## ENDOG (Endonuclease), Sus scrofa

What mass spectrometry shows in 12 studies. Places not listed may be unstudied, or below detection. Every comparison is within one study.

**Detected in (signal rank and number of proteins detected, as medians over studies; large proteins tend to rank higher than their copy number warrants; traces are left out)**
- left ventricle | rank 460 of 5000 (1 study)
- right ventricle | rank 530 of 5000 (1 study)
- left atrium | rank 780 of 5200 (1 study)
- right atrium | rank 780 of 5200 (1 study)
- heart left ventricle | rank 830 of 2400 (2 studies)
- heart | rank 860 of 2400 (1 study)
- skeletal muscle | rank 1000 of 3000 (1 study)
- pancreas | rank 2200 of 6500 (2 studies, 2200 to 2300)
- duodenum | rank 1700 of 3500 (1 study)
- stomach fundus | rank 1400 of 2400 (1 study)
- cerebral cortex | rank 2000 of 4600 (1 study)
- longissimus dorsi muscle | rank 2200 of 5100 (1 study)
- liver | rank 2500 of 5600 (1 study)
- jejunum | rank 1900 of 3500 (1 study)
- pituitary gland | rank 4000 of 6400 (1 study)

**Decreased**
- 6 months vs 0 months old, small-body Lijiang pigs — longissimus dorsi muscle of small-body Lijiang pigs — 2.5x (n=3)

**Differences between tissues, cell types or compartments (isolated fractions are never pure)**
- jejunum vs proximal colon — gastrointestinal mucus of adult pig — 1.3x higher (n=3)